## hasF (ABC-transporter outer membrane component), Yersinia pestis

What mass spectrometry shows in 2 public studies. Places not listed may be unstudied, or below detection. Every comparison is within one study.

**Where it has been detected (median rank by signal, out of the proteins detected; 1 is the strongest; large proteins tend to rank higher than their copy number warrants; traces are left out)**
  cultured cells — no. 57 of 1600 (1 study)
  flea proventriculus (Yersinia pestis with Xenopsylla cheopis) — no. 74 of 1300 (1 study)

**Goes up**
  hdfR deletion vs wild type, grown at 37 °C [Yersinia pestis KIM10+ grown in LB broth at 37 °C to mid-exponential phase]: 1.9-fold (n=5)